== Fxyd1, Phospholemman in Rattus norvegicus ==

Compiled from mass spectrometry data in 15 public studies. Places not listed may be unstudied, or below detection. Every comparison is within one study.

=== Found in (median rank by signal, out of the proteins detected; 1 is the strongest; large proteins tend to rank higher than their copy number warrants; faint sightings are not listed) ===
- spinal cord: rank 620 of 3900 (2 studies, 210 to 1000)
- heart: rank 940 of 5400 (4 studies, 210 to 4600)
- liver: rank 1100 of 2500 (5 studies, 450 to 1600)
- hippocampus: rank 2100 of 8500 (2 studies, 510 to 3600)
- kidney: rank 2700 of 7600 (2 studies)
- cardiomyocytes: rank 3600 of 5500 (1 study)

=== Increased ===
- NHE6 knockout vs wild type — hippocampus of 8.5-month-old male rats — 1.6x (n=7)

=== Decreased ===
- angiotumoroid (tumor cells plus microvascular fragments) vs microvascular fragment spheroid — angiotumoroids of primary rat breast tumor cells co-cultured with adipose-derived microvascular fragments in low-attachment culture vs spheroids of rat adipose-derived microvascular fragments grown in low-attachment culture — quantified only in MVF spheroid (n=4)

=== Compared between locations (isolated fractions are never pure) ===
- brain vs liver — Rattus norvegicus — 1.6x higher (n=3)
- kidney vs liver — Rattus norvegicus — quantified only in liver (n=3)
- testis vs liver — Rattus norvegicus — 2.4x lower (n=3)